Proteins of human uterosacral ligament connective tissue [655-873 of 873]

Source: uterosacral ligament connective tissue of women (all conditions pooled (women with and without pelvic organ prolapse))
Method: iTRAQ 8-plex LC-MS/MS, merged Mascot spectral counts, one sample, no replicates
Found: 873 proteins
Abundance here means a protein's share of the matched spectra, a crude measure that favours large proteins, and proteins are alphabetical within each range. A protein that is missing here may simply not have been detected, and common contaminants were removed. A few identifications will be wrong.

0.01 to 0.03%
AARS1 Alanine--tRNA ligase, cytoplasmic
ACAA2 3-ketoacyl-CoA thiolase, mitochondrial
ACLY ATP-citrate synthase
ACOT1 Acyl-coenzyme A thioesterase 1
ACSL1 Long-chain-fatty-acid--CoA ligase 1
ADGRE5 Adhesion G protein-coupled receptor E5
AK3 GTP:AMP phosphotransferase AK3, mitochondrial
AKR1A1 Aldo-keto reductase family 1 member A1
AKR1B1 Aldo-keto reductase family 1 member B1
ANGPTL2 Angiopoietin-related protein 2
ANP32B Acidic leucine-rich nuclear phosphoprotein 32 family member B
ANP32E Acidic leucine-rich nuclear phosphoprotein 32 family member E
AP2S1 AP-2 complex subunit sigma
APOC1 Apolipoprotein C-I
ARF6 ADP-ribosylation factor 6
ARHGDIA Rho GDP-dissociation inhibitor 1
ARPC3 Actin-related protein 2/3 complex subunit 3
ATP5MF ATP synthase F(0) complex subunit f, mitochondrial
ATP5MG ATP synthase F(0) complex subunit g, mitochondrial
ATP5PF ATP synthase peripheral stalk subunit F6, mitochondrial
ATP5PO ATP synthase peripheral stalk subunit OSCP, mitochondrial
AZGP1 Zinc-alpha-2-glycoprotein
AZU1 Azurocidin
BAG2 BAG family molecular chaperone regulator 2
BANF1 Barrier-to-autointegration factor
BASP1 Brain acid soluble protein 1
BRK1 Protein BRICK1
C1QC Complement C1q subcomponent subunit C
C6 Complement component C6
CA3 Carbonic anhydrase 3
CAMK2D Calcium/calmodulin-dependent protein kinase type II subunit delta
CAMK2G Calcium/calmodulin-dependent protein kinase type II subunit gamma
CAPN2 Calpain-2 catalytic subunit
CAPNS1 Calpain small subunit 1
CAVIN2 Caveolae-associated protein 2
CD151 CD151 antigen
CD47 Leukocyte surface antigen CD47
CD59 CD59 glycoprotein
CD74 HLA class II histocompatibility antigen gamma chain
CD81 CD81 antigen
CDIPT CDP-diacylglycerol--inositol 3-phosphatidyltransferase
CFHR1 Complement factor H-related protein 1
CNDP2 Cytosolic non-specific dipeptidase
CNN2 Calponin-2
CNP 2',3'-cyclic-nucleotide 3'-phosphodiesterase
COL6A6 Collagen alpha-6(VI) chain
COMT Catechol O-methyltransferase
CORO1A Coronin-1A
CPQ Carboxypeptidase Q
CTNND1 Catenin delta-1
CYBRD1 Plasma membrane ascorbate-dependent reductase CYBRD1
CYCS Cytochrome c
DAG1 Dystroglycan 1
DARS1 Aspartate--tRNA ligase, cytoplasmic
DBN1 Drebrin
DDB1 DNA damage-binding protein 1
DDX1 ATP-dependent RNA helicase DDX1
DDX5 Probable ATP-dependent RNA helicase DDX5
DLAT Dihydrolipoyllysine-residue acetyltransferase component of pyruvate dehydrogenase complex, mitochondrial
DLD Dihydrolipoyl dehydrogenase, mitochondrial
DYNC1I2 Cytoplasmic dynein 1 intermediate chain 2
DYNLL2 Dynein light chain 2, cytoplasmic
EFEMP2 EGF-containing fibulin-like extracellular matrix protein 2
EFTUD2 116 kDa U5 small nuclear ribonucleoprotein component
EHD4 EH domain-containing protein 4
EIF2S1 Eukaryotic translation initiation factor 2 subunit 1
EIF3A Eukaryotic translation initiation factor 3 subunit A
EIF3C Eukaryotic translation initiation factor 3 subunit C
EIF3L Eukaryotic translation initiation factor 3 subunit L
ELANE Neutrophil elastase
ENDOD1 Endonuclease domain-containing 1 protein
ENSP00000204005.10 latent transforming growth factor beta binding protein 4
ENSP00000216605.8 methylenetetrahydrofolate dehydrogenase, cyclohydrolase and formyltetrahydrofolate synthetase 1
ENSP00000228140.2 ribosomal protein S13
ENSP00000233616.4 mannosyl-oligosaccharide glucosidase
ENSP00000263012.6 NODAL modulator 3
ENSP00000264107.7 integrin subunit alpha 6
ENSP00000271583.3 torsin 1A interacting protein 1
ENSP00000286091.4 protein disulfide isomerase family A member 4
ENSP00000287497.8 integrin subunit alpha M
ENSP00000300215.3 erythrocyte membrane protein band 4.2
ENSP00000312523.5 calpastatin
ENSP00000315609.4 collagen type VI alpha 3 chain
ENSP00000338095.6 heterogeneous nuclear ribonucleoprotein C (C1/C2)
ENSP00000341138.4 erythrocyte membrane protein band 4.1 like 3
ENSP00000346921.6 adenylate kinase 2
ENSP00000354074.4 ribosomal protein S24
ENSP00000354238.2 ectonucleotide pyrophosphatase/phosphodiesterase 1
ENSP00000369134.5 pyruvate dehydrogenase alpha 1
ENSP00000380332.2 inter-alpha-trypsin inhibitor heavy chain family member 5
ENSP00000432139.1 eukaryotic translation initiation factor 3 subunit M
ENSP00000452780.1 beta-2-microglobulin
EPX Eosinophil peroxidase
ERAP1 Endoplasmic reticulum aminopeptidase 1
ETFA Electron transfer flavoprotein subunit alpha, mitochondrial
ETFB Electron transfer flavoprotein subunit beta
FABP3 Fatty acid-binding protein, heart
FABP4 Fatty acid-binding protein, adipocyte
FASN Fatty acid synthase
FLII Protein flightless-1 homolog
G6PD Glucose-6-phosphate 1-dehydrogenase
GLIPR2 Golgi-associated plant pathogenesis-related protein 1
GNAO1 Guanine nucleotide-binding protein G(o) subunit alpha
GNB2 Guanine nucleotide-binding protein G(I)/G(S)/G(T) subunit beta-2
GNG12 Guanine nucleotide-binding protein G(I)/G(S)/G(O) subunit gamma-12
GPD1L Glycerol-3-phosphate dehydrogenase 1-like protein
GSTK1 Glutathione S-transferase kappa 1
GUCY1B1 Guanylate cyclase soluble subunit beta-1
H1-2 Histone H1.2
H2AC21 Histone H2A type 2-B
HDGFL3 Hepatoma-derived growth factor-related protein 3
HIBADH 3-hydroxyisobutyrate dehydrogenase, mitochondrial
HLA-DRA HLA class II histocompatibility antigen, DR alpha chain
HNRNPA3 Heterogeneous nuclear ribonucleoprotein A3
HNRNPDL Heterogeneous nuclear ribonucleoprotein D-like
HNRNPUL2 Heterogeneous nuclear ribonucleoprotein U-like protein 2
HSD17B11 Estradiol 17-beta-dehydrogenase 11
HSPA2 Heat shock-related 70 kDa protein 2
HSPB6 Heat shock protein beta-6
HYOU1 Hypoxia up-regulated protein 1
IGHV1-2 Immunoglobulin heavy variable 1-2
ILF3 Interleukin enhancer-binding factor 3
IPO7 Importin-7
ISYNA1 Inositol-3-phosphate synthase 1
ITGAV Integrin alpha-V
KHSRP Far upstream element-binding protein 2
LAMA2 Laminin subunit alpha-2
LANCL1 Glutathione S-transferase LANCL1
LEMD2 LEM domain-containing protein 2
LGALS3 Galectin-3
LGALS3BP Galectin-3-binding protein
LMAN1 Protein ERGIC-53
LMAN2 Vesicular integral-membrane protein VIP36
LTBP2 Latent-transforming growth factor beta-binding protein 2
LXN Latexin
MACF1 Microtubule-actin cross-linking factor 1, isoforms 1/2/3/4/5
MACROH2A2 Core histone macro-H2A.2
MAPK1 Mitogen-activated protein kinase 1
MICAL1 [F-actin]-monooxygenase MICAL1
MNDA Myeloid cell nuclear differentiation antigen
MPZ Myelin protein P0
MYZAP Myocardial zonula adherens protein
NAGK N-acetyl-D-glucosamine kinase
NDUFS8 NADH dehydrogenase [ubiquinone] iron-sulfur protein 8, mitochondrial
NDUFV2 NADH dehydrogenase [ubiquinone] flavoprotein 2, mitochondrial
NEXN Nexilin
NIBAN1 Protein Niban 1
NIBAN2 Protein Niban 2
NNT NAD(P) transhydrogenase, mitochondrial
NPEPPS Puromycin-sensitive aminopeptidase
OPA1 Dynamin-like GTPase OPA1, mitochondrial
PABPC1 Polyadenylate-binding protein 1
PDCD6 Programmed cell death protein 6
PDLIM4 PDZ and LIM domain protein 4
PDLIM5 PDZ and LIM domain protein 5
PECAM1 Platelet endothelial cell adhesion molecule
PGRMC1 Membrane-associated progesterone receptor component 1
PI16 Peptidase inhibitor 16
PLIN3 Perilipin-3
PLTP Phospholipid transfer protein
PML Protein PML
PPP1R7 Protein phosphatase 1 regulatory subunit 7
PPP2CA Serine/threonine-protein phosphatase 2A catalytic subunit alpha isoform
PRKACA cAMP-dependent protein kinase catalytic subunit alpha
PRKAR1A cAMP-dependent protein kinase type I-alpha regulatory subunit
PRKG1 cGMP-dependent protein kinase 1
PSMA7 Proteasome subunit alpha type-7
PSMB2 Proteasome subunit beta type-2
PSMD11 26S proteasome non-ATPase regulatory subunit 11
PSMD3 26S proteasome non-ATPase regulatory subunit 3
PTBP1 Polypyrimidine tract-binding protein 1
PTGES3 Prostaglandin E synthase 3
PTGFRN Prostaglandin F2 receptor negative regulator
PYGM Glycogen phosphorylase, muscle form
RALY RNA-binding protein Raly
RAP1A Ras-related protein Rap-1A
RCN1 Reticulocalbin-1
RCN3 Reticulocalbin-3
RPL10 Large ribosomal subunit protein uL16
RPL11 Large ribosomal subunit protein uL5
RPL15 Large ribosomal subunit protein eL15
RPL24 Large ribosomal subunit protein eL24
RPL3 Large ribosomal subunit protein uL3
RPL8 Large ribosomal subunit protein uL2
RPS23 Small ribosomal subunit protein uS12
RPS5 Small ribosomal subunit protein uS7
RTRAF RNA transcription, translation and transport factor protein
RUVBL1 RuvB-like 1
RUVBL2 RuvB-like 2
SACM1L Phosphatidylinositol-3-phosphatase SAC1
SARS1 Serine--tRNA ligase, cytoplasmic
SBSPON Somatomedin-B and thrombospondin type-1 domain-containing protein
SCARB2 Lysosome membrane protein 2
SDHB Succinate dehydrogenase [ubiquinone] iron-sulfur subunit, mitochondrial
SERPINA6 Corticosteroid-binding globulin
SET Protein SET
SF3B3 Splicing factor 3B subunit 3
SFN 14-3-3 protein sigma
SFXN1 Sideroflexin-1
SLC25A24 Mitochondrial adenyl nucleotide antiporter SLC25A24
SMC1A Structural maintenance of chromosomes protein 1A
SNRNP200 U5 small nuclear ribonucleoprotein 200 kDa helicase
SNRPN Small nuclear ribonucleoprotein-associated protein N
SNX1 Sorting nexin-1
SQOR Sulfide:quinone oxidoreductase, mitochondrial
SRPX Sushi repeat-containing protein SRPX
STIP1 Stress-induced-phosphoprotein 1
STT3A Dolichyl-diphosphooligosaccharide--protein glycosyltransferase subunit STT3A
SUN1 SUN domain-containing protein 1
SYNCRIP Heterogeneous nuclear ribonucleoprotein Q
TIMP3 Metalloproteinase inhibitor 3
TJP1 Tight junction protein 1
TPM1 Tropomyosin alpha-1 chain
TPR Nucleoprotein TPR
TYMP Thymidine phosphorylase
UGDH UDP-glucose 6-dehydrogenase
UNC45A Protein unc-45 homolog A
UQCRB Cytochrome b-c1 complex subunit 7
WARS1 Tryptophan--tRNA ligase, cytoplasmic